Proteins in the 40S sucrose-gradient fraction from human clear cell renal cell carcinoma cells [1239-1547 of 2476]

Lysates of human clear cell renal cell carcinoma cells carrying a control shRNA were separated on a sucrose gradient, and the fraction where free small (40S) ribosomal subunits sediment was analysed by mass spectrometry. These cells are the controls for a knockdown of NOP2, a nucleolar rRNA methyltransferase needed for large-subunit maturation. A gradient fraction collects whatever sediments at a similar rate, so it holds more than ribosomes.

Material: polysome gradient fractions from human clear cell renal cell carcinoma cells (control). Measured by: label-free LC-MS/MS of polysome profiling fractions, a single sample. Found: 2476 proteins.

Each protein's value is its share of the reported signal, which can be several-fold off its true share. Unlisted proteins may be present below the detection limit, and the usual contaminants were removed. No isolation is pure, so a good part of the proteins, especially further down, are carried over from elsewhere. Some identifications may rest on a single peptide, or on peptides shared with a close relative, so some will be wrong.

1239. EXOSC10 [29 ppm, annotated in: cytoplasm and nucleus]
1240. AKAP8L [28 ppm, annotated in: nucleus and pml body]
1241. SNTB2 [28 ppm, annotated in: membrane and cytoplasmic vesicle]
1242. HSDL1 [28 ppm, annotated in: mitochondrion]
1243. UBAC2 [28 ppm, annotated in: endoplasmic reticulum]
1244. PPP1CB [28 ppm, annotated in: cytoplasm and nucleus]
1245. NIPSNAP2 [28 ppm, annotated in: mitochondrion]
1246. LTA4H [28 ppm, annotated in: cytoplasm]
1247. MRTO4 [28 ppm, annotated in: nucleus and nucleolus]
1248. S100A10 [28 ppm]
1249. KPNA3 [28 ppm, annotated in: cytoplasm and nucleus]
1250. CNBP [28 ppm, annotated in: nucleus and cytoplasm]
1251. NCBP2 [28 ppm, annotated in: nucleus and cytoplasm]
1252. CRNKL1 [28 ppm, annotated in: nucleus]
1253. DRG2 [28 ppm, annotated in: nucleus and cytoplasm]
1254. ATP6V1G1 [28 ppm, annotated in: apical cell membrane]
1255. ATXN2L [28 ppm, annotated in: membrane and cytoplasm]
1256. PDCL3 [28 ppm, annotated in: cytoplasm and perinuclear region]
1257. PSME3 [28 ppm, annotated in: nucleus and cytoplasm]
1258. MYO9B [28 ppm, annotated in: cytoplasm and cell cortex]
1259. SLC25A20 [28 ppm, annotated in: mitochondrion]
1260. LPCAT1 [28 ppm, annotated in: endoplasmic reticulum and Golgi]
1261. HECTD3 [28 ppm, annotated in: cytoplasm and perinuclear region]
1262. PHF6 [27 ppm, annotated in: nucleus and nucleolus]
1263. CBR1 [27 ppm, annotated in: cytoplasm]
1264. BLVRB [27 ppm, annotated in: cytoplasm]
1265. CLPTM1 [27 ppm, annotated in: membrane]
1266. WDR5 [27 ppm, annotated in: nucleus]
1267. PMPCA [27 ppm, annotated in: mitochondrion]
1268. SPTLC2 [27 ppm, annotated in: endoplasmic reticulum]
1269. REEP5 [27 ppm, annotated in: endoplasmic reticulum and sarcoplasmic reticulum membrane]
1270. GLOD4 [27 ppm, annotated in: mitochondrion]
1271. ANAPC10 [27 ppm]
1272. NCCRP1 [27 ppm, annotated in: cytoplasm]
1273. ANXA6 [27 ppm, annotated in: cytoplasm and melanosome]
1274. RHOA [27 ppm, annotated in: cell membrane and cytoplasm]
1275. LASP1 [27 ppm, annotated in: cytoplasm and cell cortex]
1276. ADAR [27 ppm, annotated in: cytoplasm and nucleus]
1277. ALG1 [27 ppm, annotated in: endoplasmic reticulum]
1278. KCMF1 [27 ppm, annotated in: cytoplasm and late endosome]
1279. MELK [26 ppm, annotated in: cell membrane]
1280. MTUS1 [26 ppm, annotated in: mitochondrion and Golgi]
1281. FSCN1 [26 ppm, annotated in: cytoplasm and cytosol]
1282. HM13 [26 ppm, annotated in: endoplasmic reticulum and membrane]
1283. RRP1B [26 ppm, annotated in: nucleus and nucleolus]
1284. MED23 [26 ppm, annotated in: nucleus]
1285. OSBPL3 [26 ppm, annotated in: endoplasmic reticulum and cytoplasm]
1286. CTTN [26 ppm, annotated in: cytoplasm and cytoskeleton]
1287. TMEM214 [26 ppm, annotated in: endoplasmic reticulum]
1288. FBXO45 [26 ppm, annotated in: secreted and postsynaptic cell membrane]
1289. UBE2V1 [26 ppm, annotated in: nucleus]
1290. ARL6IP1 [26 ppm, annotated in: endomembrane system and endoplasmic reticulum]
1291. HSDL2 [26 ppm, annotated in: peroxisome and mitochondrion]
1292. PAFAH1B1 [26 ppm, annotated in: cytoplasm and cytoskeleton]
1293. LSM6 [26 ppm, annotated in: cytoplasm and nucleus]
1294. IST1 [26 ppm, annotated in: cytoplasmic vesicle and cytoplasm]
1295. SRPK2 [26 ppm, annotated in: cytoplasm and nucleus]
1296. PSMB10 [26 ppm, annotated in: cytoplasm and nucleus]
1297. EMC10 [26 ppm, annotated in: endoplasmic reticulum and secreted]
1298. STAT1 [26 ppm, annotated in: cytoplasm and nucleus]
1299. VIPAS39 [26 ppm, annotated in: cytoplasm and cytoplasmic vesicle]
1300. CDK11B [26 ppm, annotated in: cytoplasm and nucleus]
1301. DDX41 [26 ppm, annotated in: nucleus and cytoplasm]
1302. H1-5 [26 ppm, annotated in: nucleus and chromosome]
1303. CSNK1E [26 ppm, annotated in: cytoplasm and nucleus]
1304. TSPYL1 [25 ppm, annotated in: nucleus and nucleolus]
1305. SUPT16H [25 ppm, annotated in: nucleus and chromosome]
1306. SHTN1 [25 ppm, annotated in: perikaryon and cell projection]
1307. ACSL5 [25 ppm, annotated in: mitochondrion and endoplasmic reticulum]
1308. VIL1 [25 ppm, annotated in: cytoplasm and cytoskeleton]
1309. KRT20 [25 ppm, annotated in: cytoplasm]
1310. HNRNPH3 [25 ppm, annotated in: nucleus]
1311. ATP5MF [25 ppm, annotated in: mitochondrion]
1312. RANBP9 [25 ppm, annotated in: cytoplasm and nucleus]
1313. SELENBP1 [25 ppm, annotated in: nucleus and cytoplasm]
1314. CHP1 [25 ppm, annotated in: nucleus and cytoplasm]
1315. MRPL50 [25 ppm, annotated in: mitochondrion]
1316. ALDH1B1 [25 ppm, annotated in: mitochondrion]
1317. PGM1 [25 ppm, annotated in: cytoplasm]
1318. CMYA5 [25 ppm, annotated in: nucleus and sarcoplasmic reticulum]
1319. NOP2 [25 ppm, annotated in: nucleus and nucleolus]
1320. GRHPR [25 ppm]
1321. RPS6KA4 [25 ppm, annotated in: nucleus]
1322. NANS [25 ppm]
1323. LMF2 [25 ppm, annotated in: endoplasmic reticulum]
1324. TSN [25 ppm, annotated in: cytoplasm and nucleus]
1325. COG2 [25 ppm, annotated in: Golgi]
1326. GTF3C5 [25 ppm, annotated in: nucleus]
1327. ERP29 [24 ppm, annotated in: endoplasmic reticulum and melanosome]
1328. CBX3 [24 ppm, annotated in: nucleus]
1329. ACSL3 [24 ppm, annotated in: mitochondrion and peroxisome]
1330. GRWD1 [24 ppm, annotated in: nucleus and nucleolus]
1331. UBAP2L [24 ppm, annotated in: nucleus and chromosome]
1332. HEXB [24 ppm, annotated in: lysosome and cytoplasmic vesicle]
1333. PLRG1 [24 ppm, annotated in: nucleus]
1334. DNAAF10 [24 ppm, annotated in: dynein axonemal particle]
1335. FAM111B [24 ppm]
1336. SMARCB1 [24 ppm, annotated in: nucleus]
1337. UFL1 [24 ppm, annotated in: endoplasmic reticulum and cytoplasm]
1338. MTERF3 [24 ppm, annotated in: mitochondrion]
1339. RPAP2 [24 ppm, annotated in: cytoplasm and nucleus]
1340. RAF1 [24 ppm, annotated in: cytoplasm and cell membrane]
1341. CAPZA2 [24 ppm]
1342. KPNA1 [24 ppm, annotated in: cytoplasm and nucleus]
1343. EIF5 [23 ppm, annotated in: cytoplasm]
1344. THADA [23 ppm]
1345. APOBEC3B [23 ppm, annotated in: nucleus]
1346. OAS3 [23 ppm, annotated in: cytoplasm and nucleus]
1347. PPP2R2A [23 ppm]
1348. HDAC1 [23 ppm, annotated in: nucleus]
1349. C18orf21 [23 ppm]
1350. DHX57 [23 ppm]
1351. NIBAN2 [23 ppm, annotated in: cytoplasm and cytosol]
1352. ARPC5 [23 ppm, annotated in: cytoplasm and cytoskeleton]
1353. CYB5R3 [23 ppm, annotated in: endoplasmic reticulum and mitochondrion]
1354. CLPP [23 ppm, annotated in: mitochondrion]
1355. HAL [23 ppm]
1356. MTG2 [23 ppm, annotated in: mitochondrion]
1357. NR2F2 [23 ppm, annotated in: nucleus]
1358. ELP3 [23 ppm, annotated in: cytoplasm and nucleus]
1359. DNPEP [23 ppm, annotated in: cytoplasm]
1360. C4A [23 ppm, annotated in: secreted and synapse]
1361. EIF4H [23 ppm, annotated in: cytoplasm and perinuclear region]
1362. ECHS1 [22 ppm, annotated in: mitochondrion]
1363. MUC5AC [22 ppm, annotated in: secreted]
1364. ELP1 [22 ppm, annotated in: cytoplasm and nucleus]
1365. COPS6 [22 ppm, annotated in: nucleus and cytoplasm]
1366. CHEK1 [22 ppm, annotated in: nucleus and chromosome]
1367. CPOX [22 ppm, annotated in: mitochondrion]
1368. ZC3H4 [22 ppm, annotated in: chromosome]
1369. MLH1 [22 ppm, annotated in: nucleus and chromosome]
1370. P4HA2 [22 ppm, annotated in: endoplasmic reticulum]
1371. SBDS [22 ppm, annotated in: cytoplasm and nucleus]
1372. MRPS21 [22 ppm, annotated in: mitochondrion]
1373. HDGF [22 ppm, annotated in: nucleus and cytoplasm]
1374. POLRMT [22 ppm, annotated in: mitochondrion]
1375. DNAJC21 [22 ppm, annotated in: cytoplasm and nucleus]
1376. NOP56 [22 ppm, annotated in: nucleus and nucleolus]
1377. TOMM40 [22 ppm, annotated in: mitochondrion]
1378. NSFL1C [22 ppm, annotated in: nucleus and Golgi]
1379. SNRPF [22 ppm, annotated in: cytoplasm and cytosol]
1380. ATP6V0A1 [21 ppm, annotated in: cytoplasmic vesicle and clathrin-coated vesicle membrane]
1381. DOCK7 [21 ppm, annotated in: cell projection and axon]
1382. GM2A [21 ppm, annotated in: lysosome]
1383. HSD17B11 [21 ppm, annotated in: endoplasmic reticulum and lipid droplet]
1384. PRRC2C [21 ppm, annotated in: cytoplasm and stress granule]
1385. PIK3R4 [21 ppm, annotated in: late endosome and cytoplasmic vesicle]
1386. RBX1 [21 ppm, annotated in: cytoplasm and nucleus]
1387. SLC3A2 [21 ppm, annotated in: apical cell membrane and cell membrane]
1388. MARCKS [21 ppm, annotated in: cell membrane and cytoplasm]
1389. MED4 [21 ppm, annotated in: nucleus]
1390. DDX47 [21 ppm, annotated in: nucleus and nucleolus]
1391. STUB1 [21 ppm, annotated in: cytoplasm and nucleus]
1392. MARK2 [21 ppm, annotated in: cell membrane and cytoplasm]
1393. ISG15 [21 ppm, annotated in: cytoplasm and secreted]
1394. RNH1 [21 ppm, annotated in: cytoplasm and nucleus]
1395. LSG1 [21 ppm, annotated in: cytoplasm and endoplasmic reticulum]
1396. CNP [21 ppm, annotated in: membrane and melanosome]
1397. HIP1R [21 ppm, annotated in: cytoplasm and perinuclear region]
1398. STOM [20 ppm, annotated in: cell membrane and cytoplasm]
1399. EMC8 [20 ppm, annotated in: endoplasmic reticulum]
1400. NSDHL [20 ppm, annotated in: endoplasmic reticulum and lipid droplet]
1401. SF3B4 [20 ppm, annotated in: nucleus]
1402. POLR1A [20 ppm, annotated in: nucleus and nucleolus]
1403. ZNF451 [20 ppm, annotated in: nucleus and pml body]
1404. ATP1B3 [20 ppm, annotated in: apical cell membrane and basolateral cell membrane]
1405. POLR2H [20 ppm, annotated in: nucleus and nucleolus]
1406. TTC1 [20 ppm]
1407. SEC62 [20 ppm, annotated in: endoplasmic reticulum]
1408. LSM4 [20 ppm, annotated in: nucleus]
1409. TOR1AIP1 [20 ppm, annotated in: nucleus]
1410. SSR3 [20 ppm, annotated in: endoplasmic reticulum]
1411. ZWILCH [20 ppm, annotated in: chromosome and centromere]
1412. MAP7D1 [20 ppm, annotated in: cytoplasm and cytoskeleton]
1413. TUBB2A [20 ppm, annotated in: cytoplasm and cytoskeleton]
1414. CALU [20 ppm, annotated in: endoplasmic reticulum and Golgi]
1415. PEX11B [20 ppm, annotated in: peroxisome]
1416. NDUFB5 [20 ppm, annotated in: mitochondrion]
1417. MYO10 [19 ppm, annotated in: cytoplasm and cytosol]
1418. ZZEF1 [19 ppm]
1419. ERO1A [19 ppm, annotated in: endoplasmic reticulum and Golgi]
1420. CDC20 [19 ppm, annotated in: cytoplasm and cytoskeleton]
1421. PCNP [19 ppm, annotated in: nucleus]
1422. SFXN3 [19 ppm, annotated in: mitochondrion]
1423. SNU13 [19 ppm, annotated in: nucleus and nucleolus]
1424. CKM [19 ppm, annotated in: cytoplasm]
1425. PGP [19 ppm]
1426. BTF3L4 [19 ppm]
1427. BPIFB1 [19 ppm, annotated in: secreted]
1428. HLA-C [19 ppm, annotated in: cell membrane and endoplasmic reticulum]
1429. GFUS [19 ppm]
1430. TXNDC17 [19 ppm, annotated in: cytoplasm]
1431. RPAP3 [19 ppm]
1432. HINT1 [19 ppm, annotated in: cytoplasm and nucleus]
1433. PRDX4 [19 ppm, annotated in: cytoplasm and endoplasmic reticulum]
1434. MT-ND1 [19 ppm, annotated in: mitochondrion]
1435. MON2 [19 ppm, annotated in: early endosome membrane]
1436. EXOC6 [19 ppm, annotated in: cytoplasm and perinuclear region]
1437. RIC8A [19 ppm, annotated in: cytoplasm and cell cortex]
1438. EBP [19 ppm, annotated in: endoplasmic reticulum and nucleus]
1439. PIGT [19 ppm, annotated in: endoplasmic reticulum]
1440. UBE2L3 [19 ppm, annotated in: nucleus and cytoplasm]
1441. TONSL [18 ppm, annotated in: nucleus and chromosome]
1442. HMGCS1 [18 ppm, annotated in: cytoplasm]
1443. PPL [18 ppm, annotated in: cell junction and desmosome]
1444. ADSL [18 ppm]
1445. EIF1AD [18 ppm, annotated in: nucleus]
1446. TARDBP [18 ppm, annotated in: nucleus and cytoplasm]
1447. UBE2D3 [18 ppm, annotated in: cell membrane and endosome membrane]
1448. PLS1 [18 ppm, annotated in: cytoplasm and cell projection]
1449. UACA [18 ppm, annotated in: nucleus and cytoplasm]
1450. ARHGAP18 [18 ppm, annotated in: cytoplasm]
1451. GNL3L [18 ppm, annotated in: nucleus and nucleolus]
1452. ITGA2 [18 ppm, annotated in: membrane]
1453. PKDREJ [18 ppm, annotated in: cell membrane and cytoplasmic vesicle]
1454. MACO1 [18 ppm, annotated in: nucleus and cell projection]
1455. FASTKD2 [18 ppm, annotated in: mitochondrion]
1456. ZCCHC8 [18 ppm, annotated in: nucleus and nucleoplasm]
1457. XPO4 [18 ppm, annotated in: cytoplasm and nucleus]
1458. TPR [18 ppm, annotated in: nucleus and nuclear pore complex]
1459. BLM [18 ppm, annotated in: nucleus]
1460. ETFB [18 ppm, annotated in: mitochondrion]
1461. SEPTIN11 [18 ppm, annotated in: cytoplasm and cytoskeleton]
1462. EIF2B1 [18 ppm, annotated in: cytoplasm and cytosol]
1463. POLR2K [18 ppm, annotated in: nucleus and nucleolus]
1464. EWSR1 [17 ppm, annotated in: nucleus and cytoplasm]
1465. RCN2 [17 ppm, annotated in: endoplasmic reticulum]
1466. DDX11 [17 ppm, annotated in: nucleus and nucleolus]
1467. AP1G1 [17 ppm, annotated in: Golgi and cytoplasmic vesicle]
1468. HEATR1 [17 ppm, annotated in: nucleus and nucleolus]
1469. ADH5 [17 ppm, annotated in: cytoplasm]
1470. PIH1D1 [17 ppm, annotated in: nucleus]
1471. NEDD8 [17 ppm, annotated in: nucleus]
1472. RAB2A [17 ppm, annotated in: endoplasmic reticulum and melanosome]
1473. DDX54 [17 ppm, annotated in: nucleus and nucleolus]
1474. RAP1B [17 ppm, annotated in: cell membrane and cytoplasm]
1475. GOLGA3 [17 ppm, annotated in: cytoplasm and Golgi]
1476. PCYT1A [17 ppm, annotated in: cytoplasm and cytosol]
1477. DDX39A [17 ppm, annotated in: nucleus and cytoplasm]
1478. EXOC3 [17 ppm, annotated in: cytoplasm and perinuclear region]
1479. PSMG1 [17 ppm, annotated in: cytoplasm and endoplasmic reticulum]
1480. CAMK2G [17 ppm, annotated in: sarcoplasmic reticulum membrane]
1481. UMPS [17 ppm]
1482. DYNLL2 [17 ppm, annotated in: cytoplasm and cytoskeleton]
1483. PCYOX1 [17 ppm, annotated in: lysosome]
1484. GNL2 [17 ppm, annotated in: nucleus and nucleolus]
1485. MAPRE2 [17 ppm, annotated in: cytoplasm and cytoskeleton]
1486. ATP5F1D [17 ppm, annotated in: mitochondrion]
1487. NOC3L [17 ppm, annotated in: nucleus and nucleolus]
1488. ORMDL2 [17 ppm, annotated in: endoplasmic reticulum]
1489. NOM1 [17 ppm, annotated in: nucleus and nucleolus]
1490. SDHB [17 ppm, annotated in: mitochondrion]
1491. EPHX4 [16 ppm, annotated in: membrane]
1492. SMARCD1 [16 ppm, annotated in: nucleus]
1493. ELOVL1 [16 ppm, annotated in: endoplasmic reticulum]
1494. SF1 [16 ppm, annotated in: nucleus]
1495. URI1 [16 ppm, annotated in: nucleus and cytoplasm]
1496. CLPB [16 ppm, annotated in: mitochondrion]
1497. SPCS2 [16 ppm, annotated in: endoplasmic reticulum]
1498. SLK [16 ppm, annotated in: cytoplasm]
1499. USP39 [16 ppm, annotated in: nucleus]
1500. CHD1L [16 ppm, annotated in: nucleus and chromosome]
1501. DYNLT3 [16 ppm, annotated in: nucleus and cytoplasm]
1502. POP4 [16 ppm, annotated in: nucleus and nucleolus]
1503. TRAP1 [16 ppm, annotated in: mitochondrion]
1504. ASAH1 [16 ppm, annotated in: lysosome and secreted]
1505. PARP9 [16 ppm, annotated in: cytoplasm and cytosol]
1506. ITPR2 [16 ppm, annotated in: endoplasmic reticulum and cytoplasmic vesicle]
1507. WARS1 [16 ppm, annotated in: cytoplasm]
1508. DOCK5 [16 ppm, annotated in: cytoplasm and cell membrane]
1509. KNTC1 [16 ppm, annotated in: cytoplasm and nucleus]
1510. ATP1B1 [16 ppm, annotated in: cell membrane and apical cell membrane]
1511. NUP88 [16 ppm, annotated in: nucleus and nuclear pore complex]
1512. MIDEAS [16 ppm, annotated in: nucleus]
1513. MAD2L1 [16 ppm, annotated in: nucleus and chromosome]
1514. SSRP1 [16 ppm, annotated in: nucleus and nucleolus]
1515. STAU1 [16 ppm, annotated in: cytoplasm and rough endoplasmic reticulum]
1516. MAIP1 [16 ppm, annotated in: mitochondrion]
1517. DIAPH3 [16 ppm, annotated in: cytoplasm and nucleus]
1518. VPS35L [16 ppm, annotated in: membrane and endosome]
1519. SARNP [16 ppm, annotated in: nucleus]
1520. TBL2 [16 ppm]
1521. NDUFAF4 [16 ppm, annotated in: mitochondrion and membrane]
1522. RCN1 [15 ppm, annotated in: endoplasmic reticulum]
1523. EDC4 [15 ppm, annotated in: cytoplasm and p-body]
1524. GLG1 [15 ppm, annotated in: Golgi and cytoplasm]
1525. ATXN10 [15 ppm, annotated in: cytoplasm and perinuclear region]
1526. MT-CO3 [15 ppm, annotated in: mitochondrion]
1527. TARBP2 [15 ppm, annotated in: cytoplasm and perinuclear region]
1528. AP2A2 [15 ppm, annotated in: cell membrane and membrane]
1529. ATP6AP1 [15 ppm, annotated in: endoplasmic reticulum and cytoplasmic vesicle]
1530. RBM8A [15 ppm, annotated in: nucleus and cytoplasm]
1531. NCEH1 [15 ppm, annotated in: cell membrane and microsome]
1532. PRRC2A [15 ppm, annotated in: cytoplasm and nucleus]
1533. LAD1 [15 ppm, annotated in: secreted and extracellular space]
1534. RRBP1 [15 ppm, annotated in: endoplasmic reticulum]
1535. CD151 [15 ppm, annotated in: cell membrane]
1536. SLC35F6 [15 ppm, annotated in: mitochondrion and lysosome]
1537. ECM1 [15 ppm, annotated in: secreted and extracellular space]
1538. NPC2 [15 ppm, annotated in: secreted and endoplasmic reticulum]
1539. TWF2 [15 ppm, annotated in: cytoplasm and cytoskeleton]
1540. OCLN [15 ppm, annotated in: cell membrane and cell junction]
1541. FRG1 [15 ppm, annotated in: nucleus and cajal body]
1542. CORO1B [15 ppm, annotated in: cytoplasm and cytoskeleton]
1543. FAR1 [15 ppm, annotated in: peroxisome]
1544. RICTOR [15 ppm, annotated in: cell membrane and endoplasmic reticulum]
1545. S100A14 [15 ppm, annotated in: cytoplasm]
1546. SEC63 [15 ppm, annotated in: endoplasmic reticulum]
1547. PFDN2 [15 ppm, annotated in: nucleus and cytoplasm]